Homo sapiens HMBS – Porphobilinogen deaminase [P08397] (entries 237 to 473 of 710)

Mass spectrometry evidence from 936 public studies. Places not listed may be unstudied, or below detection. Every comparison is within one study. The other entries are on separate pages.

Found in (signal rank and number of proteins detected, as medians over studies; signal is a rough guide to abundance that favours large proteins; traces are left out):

• hepatocyte-like cells; no. 1600 of 3300 (1 study)
• MDA-MB-231-LM2 cells; no. 2100 of 5600 (1 study)
• Mast97 cells; no. 2600 of 8700 (1 study)
• adipocytes; no. 1500 of 3000 (1 study)
• tumor; no. 2200 of 6200 (1 study)
• fibroblasts (Homo sapiens with Human betaherpesvirus 5); no. 2300 of 6900 (1 study)
• glioma stem cells; no. 2600 of 8500 (2 studies, 1500 to 3700)
• HFF-1 cells (Homo sapiens with Monkeypox virus); no. 1500 of 3000 (1 study)
• SIG-M5 cells; no. 2100 of 5800 (1 study)
• BJ-5ta cells; no. 2300 of 6400 (1 study)
• LGG275 astrocytoma cells; no. 2100 of 5300 (1 study)
• H1944 cells; no. 1500 of 2700 (1 study)
• NB1 cells; no. 2600 of 8300 (2 studies, 2000 to 3200)
• BT-474 cells; no. 2200 of 5800 (4 studies, 1300 to 3400)
• colon organoids; no. 2100 of 5400 (2 studies, 1600 to 2600)
• GAMG cells; no. 2400 of 7000 (2 studies, 2100 to 2600)
• Panc 10.05 cells; no. 2100 of 5500 (1 study)
• pluripotent stem cell-derived neurons; no. 1800 of 4100 (1 study)
• BT-549 cells; no. 2400 of 7000 (3 studies, 1400 to 3700)
• DU145 cells; no. 2300 of 6200 (2 studies, 2000 to 2500)
• chronic lymphocytic leukemia cells; no. 1700 of 3400 (2 studies, 1400 to 2000)
• osteosarcoma cells; no. 2400 of 7100 (1 study)
• SK-MEL-147 cells; no. 2600 of 8000 (1 study)
• JeKo-1 cells; no. 2200 of 5500 (1 study)
• ChiPS4 cells; no. 1800 of 3900 (1 study)
• A549 cells; no. 2300 of 6500 (24 studies, middle half 1800 to 2600)
• U-87 MG cells; no. 2500 of 7400 (3 studies, 2000 to 5500)
• lung; no. 2100 of 5300 (6 studies, 700 to 2800)
• HPNE cells; no. 2000 of 4900 (1 study)
• H1792 cells; no. 1600 of 2900 (1 study)
• nasal epithelium ALI culture (Homo sapiens with Severe acute respiratory syndrome coronavirus 2); no. 1900 of 4300 (1 study)
• NT2-D1 cells; no. 2000 of 4800 (1 study)
• patient-derived glioblastoma cells; no. 1900 of 4100 (1 study)
• OKF6/TERT1 cells; no. 1900 of 4100 (1 study)
• PL-21 cells; no. 2200 of 5700 (1 study)
• melanoma; no. 2500 of 7400 (2 studies, 2100 to 3000)
• TT cells; no. 2700 of 8100 (1 study)
• T24 cells; no. 2600 of 7700 (2 studies, 1900 to 3300)
• right atrium; no. 2200 of 5200 (2 studies, 2100 to 2200)
• HepG2 cells; no. 2500 of 7200 (15 studies, middle half 2000 to 3800)
• SUIT-2 cells; no. 1400 of 2100 (1 study)
• MRC-5 cells; no. 2100 of 4700 (2 studies, 1900 to 2200)
• fibroblasts (Homo sapiens with human cytomegalovirus); no. 2400 of 6600 (1 study)
• MIA PaCa-2 cells; no. 2300 of 6100 (9 studies, middle half 1800 to 3000)
• nasal epithelium ALI culture; no. 2000 of 4300 (1 study)
• Ewing sarcoma xenograft tumors (Homo sapiens with Mus musculus); no. 2200 of 5600 (1 study)
• stem cell-derived islets; no. 2100 of 4700 (1 study)
• SKOV3-IP1 cells; no. 2400 of 6300 (1 study)
• LS174T cells; no. 2100 of 4700 (2 studies, 1300 to 2800)
• MKL-1 cells (Homo sapiens with Merkel cell polyomavirus); no. 1900 of 3900 (1 study)
• KM12L4a cells; no. 2300 of 5600 (1 study)
• teratoma; no. 1800 of 3400 (1 study)
• NCI-H929 cells; no. 2800 of 8500 (1 study)
• RPE1 cells; no. 1900 of 3800 (4 studies, 1400 to 2100)
• SK-BR-3 cells; no. 2300 of 5600 (3 studies, 1600 to 2300)
• MOLM-13 cells; no. 2300 of 5800 (3 studies, 1100 to 3900)
• pancreatic cancer cell lines; no. 1800 of 3500 (1 study)
• OV81.2 cells; no. 2600 of 7200 (1 study)
• SW48 cells; no. 1800 of 3400 (1 study)
• H4 neuroglioma cells; no. 1800 of 3500 (1 study)
• giant cell tumor of bone cells; no. 2600 of 7000 (1 study)
• N/TERT keratinocytes; no. 2100 of 4700 (1 study)
• SCC61 cells; no. 1800 of 3300 (1 study)
• left atrium; no. 2200 of 5300 (1 study)
• HK-2 cells (Homo sapiens with Severe acute respiratory syndrome coronavirus 2); no. 2000 of 4300 (1 study)
• umbilical vein endothelial cells; no. 2100 of 4700 (2 studies, 2000 to 2200)
• carotid artery; no. 1400 of 2200 (1 study)
• Panc-1 cells; no. 2500 of 6600 (5 studies, 1600 to 3500)
• UM-UC-3 cells; no. 2000 of 4100 (2 studies, 1800 to 2200)
• SW480 cells; no. 2500 of 6700 (8 studies, middle half 1400 to 3200)
• H1975 cells; no. 1700 of 3000 (1 study)
• SK-OV-3 cells; no. 1900 of 3900 (3 studies, 1600 to 2600)
• HepAD38 cells; no. 2100 of 4400 (1 study)
• MD55A3 cells; no. 2700 of 7700 (1 study)
• KG-1 cells; no. 2400 of 6000 (1 study)
• neural stem cells; no. 2900 of 8400 (2 studies, 2700 to 3000)
• Calu-3 cells (Homo sapiens with Severe acute respiratory syndrome coronavirus 2); no. 2700 of 7400 (4 studies, 1900 to 3500)
• stem cell-derived cerebral organoids; no. 2400 of 5600 (1 study)
• jejunal enteroids; no. 2600 of 6700 (1 study)
• THP-1 cells (Homo sapiens with Mycobacterium marinum); no. 1700 of 3100 (1 study)
• A673 cells; no. 2400 of 5900 (2 studies, 2400 to 2500)
• U2OS cells; no. 2600 of 6600 (13 studies, middle half 2300 to 2800)
• RPMI-8226 cells; no. 2500 of 6200 (2 studies, 2000 to 3000)
• CFPAC-1 cells; no. 1500 of 2100 (1 study)
• A549-ACE2 cells (Homo sapiens with Severe acute respiratory syndrome-related coronavirus); no. 2400 of 5700 (1 study)
• OCI cells; no. 1700 of 2900 (1 study)
• QH cells; no. 1900 of 3500 (1 study)
• HFFF-TERT fibroblasts (Homo sapiens with Human betaherpesvirus 5); no. 2700 of 7000 (2 studies, 2600 to 2800)
• embryoid bodies; no. 2700 of 7200 (1 study)
• MAST109 cells; no. 3000 of 8700 (1 study)
• HUVEC; no. 2600 of 6500 (5 studies, 2100 to 4800)
• Ewing sarcoma cells; no. 2800 of 7300 (1 study)
• breast; no. 2500 of 5900 (3 studies, 1200 to 4000)
• pancreatic cancer cells; no. 2700 of 7000 (2 studies, 2000 to 3500)
• cancer-associated fibroblasts; no. 2700 of 6700 (2 studies, 1700 to 3700)
• exocrine pancreas parenchyma; no. 2500 of 5900 (1 study)
• AML blasts; no. 2500 of 5800 (2 studies, 2000 to 3000)
• bone marrow mesenchymal stem cells; no. 2400 of 5500 (2 studies, 2400 to 2500)
• limbal epithelial stem cells; no. 2100 of 4100 (1 study)
• diffuse intrinsic pontine glioma cells; no. 1700 of 2600 (1 study)
• right ventricle myocardium; no. 1700 of 2600 (1 study)
• Kasumi-1 cells; no. 2200 of 4500 (3 studies, 2100 to 2700)
• HFFF2 cells (Homo sapiens with Human betaherpesvirus 5); no. 2700 of 6800 (1 study)
• glioblastoma cells; no. 2700 of 6800 (4 studies, 1500 to 5600)
• HT-1080 cells; no. 2300 of 5000 (5 studies, 1400 to 4000)
• A431 cells; no. 2600 of 6200 (2 studies, 2500 to 2600)
• KBM-7 cells; no. 2900 of 7500 (1 study)
• pluripotent stem cells; no. 2500 of 5600 (1 study)
• A-498 cells; no. 2900 of 7400 (1 study)
• U937 cells; no. 2400 of 5400 (6 studies, 130 to 2600)
• placental villi (Homo sapiens with Zika virus); no. 1900 of 3200 (1 study)
• HUVEC-CS cells; no. 2600 of 5900 (1 study)
• SGBS preadipocytes; no. 1700 of 2600 (1 study)
• U1 cells (Homo sapiens with Human immunodeficiency virus 1); no. 2700 of 6400 (1 study)
• tumor pericytes; no. 2500 of 5600 (1 study)
• HFFF-TERT fibroblasts (Homo sapiens with human cytomegalovirus); no. 2600 of 5800 (1 study)
• HCCLM3 cells; no. 2600 of 5800 (1 study)
• myotubes; no. 2300 of 4800 (1 study)
• skin; no. 2000 of 3400 (3 studies, 1200 to 2600)
• PLB-985 cells; no. 2600 of 5900 (1 study)
• OCI-Ly1 cells; no. 3000 of 7900 (1 study)
• BT-20 cells; no. 2600 of 6000 (2 studies, 1800 to 3500)
• HD-MB03 cells; no. 2200 of 4300 (2 studies, 2200 to 2300)
• liver; no. 2400 of 4800 (12 studies, middle half 2100 to 2600)
• bone marrow mesenchymal stromal cells; no. 2600 of 5800 (1 study)
• trophoblast stem cells; no. 2500 of 5200 (2 studies, 1900 to 3000)
• Huh7 cells (Homo sapiens with Severe acute respiratory syndrome coronavirus 2); no. 2600 of 5900 (2 studies, 2200 to 3000)
• HEK293A cells; no. 2300 of 4400 (1 study)
• lentoid bodies; no. 3200 of 8700 (1 study)
• D283 Med cells; no. 3400 of 9600 (1 study)
• T cells; no. 2400 of 4800 (4 studies, 1600 to 3000)
• TIG-3 cells; no. 2800 of 6700 (1 study)
• K029A cells; no. 2800 of 6600 (1 study)
• primary hepatocytes; no. 2500 of 5400 (2 studies, 2500 to 2600)
• soleus muscle; no. 2100 of 3600 (1 study)
• NCH82 cells; no. 1800 of 2600 (1 study)
• colorectal tumor; no. 3100 of 8000 (2 studies, 2900 to 3300)
• HL-60 cells; no. 2600 of 5700 (3 studies, 2000 to 3300)
• coronary artery smooth muscle cells; no. 2200 of 4000 (1 study)
• synovial fibroblasts; no. 2700 of 6000 (1 study)
• EOL-1 cells; no. 2700 of 5900 (1 study)
• peripheral blood mononuclear cells; no. 2700 of 6100 (4 studies, 2400 to 3400)
• KMS-34 cells; no. 2400 of 4700 (1 study)
• pericytes (Homo sapiens with Severe acute respiratory syndrome coronavirus 2); no. 2800 of 6500 (1 study)
• heart left ventricle; no. 2900 of 6800 (2 studies, 2700 to 3100)
• HFF-1 cells; no. 2400 of 4700 (4 studies, 1500 to 4100)
• midbrain organoids; no. 2800 of 6300 (1 study)
• pericytes (Homo sapiens with Human immunodeficiency virus 1 with Severe acute respiratory syndrome coronavirus 2); no. 2800 of 6500 (1 study)
• MEG-01 cells; no. 3000 of 7300 (2 studies, 2700 to 3400)
• AML cells; no. 2700 of 5800 (4 studies, 1300 to 3700)
• myocardium; no. 2700 of 6000 (1 study)
• dental pulp stem cells; no. 2300 of 4400 (1 study)
• pericytes; no. 2800 of 6500 (1 study)
• breast tumor; no. 2700 of 5800 (2 studies, 2300 to 3000)
• H1299 cells; no. 3000 of 7300 (3 studies, 2300 to 3000)
• bladder cancer cell lines; no. 2500 of 4900 (1 study)
• iPSC-derived retinal pigment epithelium; no. 3100 of 7600 (1 study)
• Huh7 cells; no. 3100 of 7500 (8 studies, middle half 3000 to 3100)
• keratinocytes; no. 2300 of 4100 (6 studies, 2000 to 3100)
• NCI-H2030 cells; no. 2700 of 5600 (2 studies, 2300 to 3000)
• skin tumor; no. 2900 of 6500 (1 study)
• A375R cells; no. 2700 of 5600 (1 study)
• SUP-T1 cells; no. 2000 of 3100 (1 study)
• AGS cells; no. 2600 of 5300 (3 studies, 2500 to 3100)
• KCNR cells; no. 3400 of 8700 (1 study)
• C3A cells; no. 2100 of 3400 (1 study)
• ovarian tumor; no. 3100 of 7300 (3 studies, 2800 to 3400)
• PNT1A cells; no. 2600 of 5300 (1 study)
• placental villi; no. 2100 of 3200 (1 study)
• Huh7 cells (Homo sapiens with SARS coronavirus); no. 2900 of 6500 (1 study)
• T-REx-293 cells; no. 3000 of 7100 (2 studies, 2400 to 3700)
• Caki-2 cells; no. 2100 of 3300 (1 study)
• OE33 cells; no. 2500 of 4600 (2 studies, 2100 to 2800)
• HLE-B3 cells; no. 2500 of 4600 (1 study)
• RS4;11 cells; no. 2800 of 5800 (1 study)
• rectal cancer; no. 2300 of 4000 (1 study)
• iPSC-derived cardiomyocyte differentiation culture; no. 2400 of 4400 (1 study)
• thyroid gland; no. 2300 of 4000 (1 study)
• anterior lens capsule; no. 2700 of 5500 (1 study)
• organotypic epidermis; no. 3000 of 6700 (1 study)
• brainstem organoids; no. 2000 of 3000 (1 study)
• skin fibroblasts; no. 2400 of 4100 (4 studies, 1500 to 5000)
• stratum corneum; no. 2200 of 3500 (1 study)
• ACHN cells; no. 2200 of 3400 (1 study)
• head and neck squamous cell carcinoma tumor; no. 3600 of 9200 (1 study)
• OMM2.5 cells; no. 2200 of 3400 (1 study)
• SW480 and SW620 cells; no. 2300 of 3700 (1 study)
• germinal vesicle oocytes; no. 2900 of 6000 (1 study)
• HMEC-1 cells; no. 2200 of 3300 (1 study)
• HBEC3-KT cells; no. 2500 of 4600 (1 study)
• retinal pigment epithelium; no. 3200 of 7100 (1 study)
• HFF-1 cells (Homo sapiens with Human betaherpesvirus 5); no. 2700 of 5100 (1 study)
• BLM cells; no. 3300 of 7700 (1 study)
• Tig120 fibroblasts; no. 2200 of 3500 (1 study)
• colon; no. 2500 of 4400 (5 studies, 1400 to 3300)
• colon mucosa; no. 2300 of 3700 (2 studies, 2200 to 2400)
• 92-1 cells; no. 2000 of 2900 (1 study)
• A549 cells (Homo sapiens with Human adenovirus C serotype 5); no. 2800 of 5600 (1 study)
• SK-N-SH cells (Homo sapiens with West Nile virus); no. 2100 of 3200 (1 study)
• UPMD2 cells; no. 2100 of 3200 (1 study)
• osteoblasts; no. 3200 of 7100 (1 study)
• PEER cells; no. 2200 of 3400 (1 study)
• induced neurons; no. 3300 of 7600 (3 studies, 1600 to 4700)
• hepatocytes; no. 2400 of 4100 (5 studies, 1800 to 3400)
• KM12C cells; no. 3100 of 6800 (1 study)
• iPSC-derived macrophages; no. 3300 of 7200 (2 studies, 2800 to 3700)
• colon goblet cells; no. 3200 of 6800 (1 study)
• Calu-3 cells; no. 3300 of 7400 (2 studies, 2700 to 4000)
• paraganglioma; no. 2300 of 3500 (1 study)
• iPSC-derived dopaminergic neurons; no. 3600 of 8800 (1 study)
• colon cancer cells; no. 3000 of 6100 (1 study)
• HPB-ALL cells; no. 2200 of 3200 (1 study)
• NCI-H838 cells; no. 2200 of 3100 (1 study)
• HCT-15 cells; no. 3000 of 5900 (2 studies)
• colorectal adenoma; no. 3100 of 6300 (2 studies, 1700 to 4500)
• bronchial epithelial cells; no. 2900 of 5500 (1 study)
• CCRF-CEM cells; no. 2400 of 3600 (1 study)
• MO3.13 cells; no. 2200 of 3200 (1 study)
• skin-derived mast cells; no. 2500 of 4100 (1 study)
• CD8+ CAR-T cells; no. 3100 of 6400 (1 study)
• Huh7 cells (Homo sapiens with MERS coronavirus); no. 3300 of 6900 (1 study)
• EGI-1 cells; no. 3000 of 5800 (1 study)
• SK-N-SH cells; no. 2300 of 3300 (1 study)
• PeTa cells; no. 2400 of 3700 (1 study)
• Hs 578T cells; no. 3000 of 5600 (2 studies, 2200 to 3800)
• NCI-H1650 cells; no. 2300 of 3300 (1 study)
• meibomian gland carcinoma cells; no. 2400 of 3800 (1 study)
• medulloblastoma tumor; no. 3600 of 8300 (1 study)
• iPSC-derived cardiomyocytes; no. 3200 of 6400 (4 studies, 1800 to 4000)
• neutrophils; no. 2500 of 3900 (2 studies, 1700 to 3300)
• iPSC-derived neural cells; no. 3600 of 8300 (1 study)
• kidney tubular epithelial cells; no. 3800 of 9200 (1 study)
• LOUCY cells; no. 2400 of 3600 (1 study)
• BT40 cells; no. 2700 of 4600 (1 study)
• frontal cortex; no. 3000 of 5500 (2 studies, 2200 to 3800)
• MOLT-16 cells; no. 2300 of 3400 (1 study)
• SW1990 cells; no. 3400 of 7000 (1 study)